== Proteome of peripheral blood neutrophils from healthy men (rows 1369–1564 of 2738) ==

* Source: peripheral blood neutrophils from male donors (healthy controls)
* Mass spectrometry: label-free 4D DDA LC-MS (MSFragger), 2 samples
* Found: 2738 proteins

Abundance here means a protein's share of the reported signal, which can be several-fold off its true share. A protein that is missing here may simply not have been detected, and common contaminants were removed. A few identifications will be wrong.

gene	protein	abundance (ppm)	detected_in
RAP2C	Ras-related protein Rap-2c	58	2/2
ACAP1	Arf-GAP with coiled-coil, ANK repeat and PH domain-containing protein 1	58	2/2
NDUFB6	NADH dehydrogenase [ubiquinone] 1 beta subcomplex subunit 6	58	2/2
DCTN6	Dynactin subunit 6	58	2/2
TRAPPC4	Trafficking protein particle complex subunit 4	57	2/2
CTPS1	CTP synthase 1	57	2/2
VRK1	Serine/threonine-protein kinase VRK1	57	2/2
DKC1	H/ACA ribonucleoprotein complex subunit DKC1	57	2/2
PILRA	Paired immunoglobin like type 2 receptor alpha	57	2/2
RBM39	RNA-binding protein 39	57	2/2
VPS13C	Intermembrane lipid transfer protein VPS13C	57	2/2
SRPK2	SRSF protein kinase 2	57	2/2
B4E3Q9	Vinculin	57	2/2
POLR2C	DNA-directed RNA polymerase II subunit RPB3	57	2/2
ESD	S-formylglutathione hydrolase	57	2/2
SND1	Staphylococcal nuclease domain-containing protein 1	57	2/2
TRAPPC9	Trafficking protein particle complex subunit 9	57	2/2
GSPT1	Eukaryotic peptide chain release factor GTP-binding subunit ERF3A	56	2/2
NCLN	BOS complex subunit NCLN	56	2/2
QKI	KH domain-containing RNA-binding protein QKI	56	2/2
USP14	Ubiquitin carboxyl-terminal hydrolase 14	56	2/2
LYST	Lysosomal-trafficking regulator	56	2/2
SULF2	Extracellular sulfatase Sulf-2	56	2/2
TOLLIP	Toll-interacting protein	56	2/2
CMTM5	CKLF-like MARVEL transmembrane domain-containing protein 5	56	2/2
NIPSNAP2	Protein NipSnap homolog 2	56	2/2
MAPKAPK3	MAP kinase-activated protein kinase 3	56	2/2
IMPA1	Inositol monophosphatase 1	56	2/2
SF3A3	Splicing factor 3A subunit 3	55	2/2
NFKB1	Nuclear factor NF-kappa-B p105 subunit	55	2/2
GRK6	G protein-coupled receptor kinase 6	55	2/2
WDFY1	WD repeat and FYVE domain-containing protein 1	55	2/2
MPP1	55 kDa erythrocyte membrane protein	55	2/2
SRSF3	Serine/arginine-rich splicing factor 3	55	2/2
CASP3	Caspase-3	55	2/2
GGT1	Glutathione hydrolase 1 proenzyme	55	2/2
TFG	Protein TFG	55	2/2
LNPK	Endoplasmic reticulum junction formation protein lunapark	55	2/2
TXNL1	Thioredoxin-like protein 1	55	2/2
FUCA1	Tissue alpha-L-fucosidase	55	2/2
OCIAD1	OCIA domain-containing protein 1	55	2/2
SNRPGP15	Putative small nuclear ribonucleoprotein G-like protein 15	55	2/2
SH3GLB1	Endophilin-B1	55	2/2
CD200R1	Cell surface glycoprotein CD200 receptor 1	55	2/2
GARS1	Glycine--tRNA ligase	55	2/2
DCTN2	Dynactin subunit 2	54	2/2
MPIG6B	Megakaryocyte and platelet inhibitory receptor G6b	54	2/2
ACP1	Low molecular weight phosphotyrosine protein phosphatase	54	2/2
COPS4	COP9 signalosome complex subunit 4	54	2/2
EMC2	ER membrane protein complex subunit 2	54	2/2
ETF1	Eukaryotic peptide chain release factor subunit 1	54	2/2
FDPS	Farnesyl pyrophosphate synthase	54	2/2
SUCLA2	Succinate--CoA ligase	54	2/2
CYC1	Cytochrome c1, heme protein, mitochondrial	54	2/2
FYB	FYB protein	54	2/2
PRDX4	Peroxiredoxin-4	54	2/2
SEC23A	Protein transport protein Sec23A	54	2/2
TKFC	Triokinase/FMN cyclase	54	2/2
PGLS	6-phosphogluconolactonase	54	2/2
KNS2	Kinesin light chain	54	2/2
ELAVL1	ELAV-like protein 1	54	2/2
ROCK2	Rho-associated protein kinase 2	54	2/2
MICU1	Calcium uptake protein 1, mitochondrial	54	2/2
ITGA6	Integrin alpha-6	54	2/2
NUP98	Nuclear pore complex protein Nup98-Nup96	53	2/2
RAP1GAP2	Rap1 GTPase-activating protein 2	53	2/2
EIF3E	Eukaryotic translation initiation factor 3 subunit E	53	2/2
AP1S2	AP-1 complex subunit sigma-2	53	2/2
SRPRA	Signal recognition particle receptor subunit alpha	53	2/2
UPF1	Regulator of nonsense transcripts 1	53	2/2
RPL28	Large ribosomal subunit protein eL28	53	2/2
VPS39	Vam6/Vps39-like protein	53	2/2
DPP3	Dipeptidyl peptidase 3	53	2/2
MYO9B	Unconventional myosin-IXb	53	2/2
GFPT1	Glutamine--fructose-6-phosphate aminotransferase [isomerizing] 1	53	2/2
CD59	CD59 glycoprotein	53	2/2
ANKFY1	Rabankyrin-5	53	2/2
VPS37B	Vacuolar protein sorting-associated protein 37B	53	2/2
H3BN98	40S ribosomal protein S15a	53	2/2
CD14	Monocyte differentiation antigen CD14	53	2/2
RPIA	Ribose-5-phosphate isomerase	52	2/2
PKN1	Serine/threonine-protein kinase N1	52	2/2
CSNK2A1	Casein kinase II subunit alpha	52	2/2
PPP1R7	Protein phosphatase 1 regulatory subunit 7	52	2/2
NDUFB4	NADH dehydrogenase [ubiquinone] 1 beta subcomplex subunit 4	52	2/2
PPM1A	Protein phosphatase 1A	52	2/2
CANT1	Soluble calcium-activated nucleotidase 1	52	2/2
XPO1	Exportin-1	52	2/2
TMC8	Transmembrane channel-like protein 8	52	2/2
B4DLN1	cDNA FLJ60124, highly similar to Mitochondrial dicarboxylate carrier	52	2/2
B3KWQ9	cDNA FLJ43613 fis, clone SPLEN2015679, highly similar to TRAF3-interacting JNK-activating modulator	51	2/2
STING1	Stimulator of interferon genes protein	51	2/2
ATP6AP2	Renin receptor	51	2/2
EIF2S2	Eukaryotic translation initiation factor 2 subunit 2	51	2/2
ARFGEF1	Brefeldin A-inhibited guanine nucleotide-exchange protein 1	51	2/2
APRT	Adenine phosphoribosyltransferase	51	2/2
RAB13	Ras-related protein Rab-13	51	2/2
SLC44A1	Choline transporter-like protein 1	51	2/2
CST3	Cystatin-C	51	2/2
HTATIP2	Protein HTATIP2	51	2/2
CSK	Tyrosine-protein kinase CSK	51	2/2
EIF3F	Eukaryotic translation initiation factor 3 subunit F	51	2/2
MAP1S	Microtubule-associated protein 1S	51	2/2
NDUFA9	NADH dehydrogenase [ubiquinone] 1 alpha subcomplex subunit 9, mitochondrial	51	2/2
TRABD	TraB domain-containing protein	51	2/2
CIB1	Calcium and integrin-binding protein 1	51	2/2
BICD2	Protein bicaudal D homolog 2	51	2/2
AGPAT2	1-acyl-sn-glycerol-3-phosphate acyltransferase beta	51	2/2
HECTD3	E3 ubiquitin-protein ligase HECTD3	51	2/2
SPCS2	Signal peptidase complex subunit 2	51	2/2
SASH3	SAM and SH3 domain-containing protein 3	51	2/2
LGALS9	Galectin-9	51	2/2
ACAD9	Acyl-CoA dehydrogenase family member 9	51	2/2
SEC22B	Vesicle-trafficking protein SEC22b	51	2/2
GGCT	Gamma-glutamylcyclotransferase	50	2/2
A0A4D5RAH8	Annexin	50	2/2
PDXK	Pyridoxal kinase	50	2/2
NUP62	Nuclear pore glycoprotein p62	50	2/2
COPZ1	Coatomer subunit zeta-1	50	2/2
AMBP	Protein AMBP	50	1/2
IQSEC1	IQ motif and SEC7 domain-containing protein 1	50	2/2
TIMP1	Metalloproteinase inhibitor 1	50	2/2
FFAR2	Free fatty acid receptor 2	50	2/2
SUPT16H	FACT complex subunit SPT16	50	2/2
NUP155	Nuclear pore complex protein Nup155	50	2/2
B4DLV5	cDNA FLJ57161, highly similar to Guanine nucleotide-binding protein subunit beta 4	50	2/2
HBG1	Globin B1	50	2/2
NDUFA7	NADH dehydrogenase [ubiquinone] 1 alpha subcomplex subunit 7	50	2/2
THRAP3	Thyroid hormone receptor-associated protein 3	50	2/2
PGAM5	Serine/threonine-protein phosphatase PGAM5, mitochondrial	50	2/2
ANXA13	Annexin A13	50	2/2
UFD1	Ubiquitin recognition factor in ER-associated degradation protein 1	50	2/2
ASAH1	Acid ceramidase	50	2/2
CBX1	Chromobox protein homolog 1	50	2/2
GFUS	GDP-L-fucose synthase	50	2/2
TRIM28	Transcription intermediary factor 1-beta	50	2/2
OGA	Protein O-GlcNAcase	50	2/2
P2RX1	P2X purinoceptor 1	49	2/2
SMARCE1	SWI/SNF-related matrix-associated actin-dependent regulator of chromatin subfamily E member 1	49	2/2
PSMD8	26S proteasome non-ATPase regulatory subunit 8	49	2/2
FAH	Fumarylacetoacetase	49	2/2
KRT18	Keratin, type I cytoskeletal 18	49	2/2
NOP58	Nucleolar protein 58	49	2/2
PDS5A	Sister chromatid cohesion protein PDS5 homolog A	49	2/2
PRPF6	Pre-mRNA-processing factor 6	49	2/2
PRKAR2A	cAMP-dependent protein kinase type II-alpha regulatory subunit	49	2/2
TSPAN14	Tetraspanin-14	49	2/2
NDUFB11	NADH dehydrogenase [ubiquinone] 1 beta subcomplex subunit 11, mitochondrial	49	2/2
RPL12	Large ribosomal subunit protein uL11	49	2/2
IGHM	Immunoglobulin heavy constant mu	49	2/2
AP1G1	AP-1 complex subunit gamma-1	49	2/2
FBLL1	RNA 2'-O-methyltransferase FBLL1	49	2/2
SRSF4	Serine/arginine-rich splicing factor 4	48	2/2
DKFZp686L0869	isoleucine--tRNA ligase	48	2/2
AHSG	Alpha-2-HS-glycoprotein	48	2/2
B4DJU5	cDNA FLJ53011, highly similar to Homo sapiens cytokine receptor-like factor 3 (CRLF3), mRNA	48	2/2
NID1	Nidogen-1	48	2/2
SLC27A2	Long-chain fatty acid transport protein 2	48	2/2
ITPR2	Inositol 1,4,5-trisphosphate-gated calcium channel ITPR2	48	2/2
RALGAPA2	Ral GTPase-activating protein subunit alpha-2	47	2/2
LAP3	Cytosol aminopeptidase	47	2/2
GLB1	Beta-galactosidase	47	2/2
HIBADH	3-hydroxyisobutyrate dehydrogenase, mitochondrial	47	2/2
CD9	CD9 antigen	47	2/2
PLG	Plasminogen	47	2/2
RAB11FIP1	Rab11 family-interacting protein 1	47	2/2
GRN	Progranulin	47	2/2
WNK1	Serine/threonine-protein kinase WNK1	47	2/2
LRBA	LPS responsive beige-like anchor protein	47	2/2
NUP50	Nuclear pore complex protein Nup50	47	2/2
TPM1	Tropomyosin 1 (Alpha), isoform CRA_a	47	2/2
VPS26B	Vacuolar protein sorting-associated protein 26B	47	2/2
HTRA2	Serine protease HTRA2, mitochondrial	47	2/2
ELOB	Elongin-B	47	2/2
EIF3H	Eukaryotic translation initiation factor 3 subunit H	47	2/2
TAF15	TATA-binding protein-associated factor 2N	47	2/2
GPAT3	Glycerol-3-phosphate acyltransferase 3	47	2/2
SEC16A	Protein transport protein sec16	47	2/2
MAPK14	Mitogen-activated protein kinase 14	47	2/2
LETM1	Mitochondrial proton/calcium exchanger protein	46	2/2
LAMTOR3	Ragulator complex protein LAMTOR3	46	2/2
SURF4	Surfeit locus protein 4	46	2/2
EIF4G2	Eukaryotic translation initiation factor 4 gamma 2	46	2/2
RBM25	RNA-binding protein 25	46	2/2
IKBKB	Inhibitor of nuclear factor kappa-B kinase subunit beta	46	2/2
INF2	Inverted formin 2	46	2/2
IKZF1	DNA-binding protein Ikaros	46	2/2
TRIOBP	TRIO and F-actin-binding protein	46	2/2
DOP1B	Protein DOP1B	46	2/2
SSR4	Translocon-associated protein subunit delta	46	2/2
MAP2K3	Dual specificity mitogen-activated protein kinase kinase 3	46	2/2
SLC25A6	ADP/ATP translocase 3	46	2/2
FAM120A	Constitutive coactivator of PPAR-gamma-like protein 1	46	2/2
NUDC	Nuclear migration protein nudC	46	2/2
TMCC3	Transmembrane and coiled-coil domain protein 3	46	2/2
ABRAXAS2	BRISC complex subunit Abraxas 2	45	2/2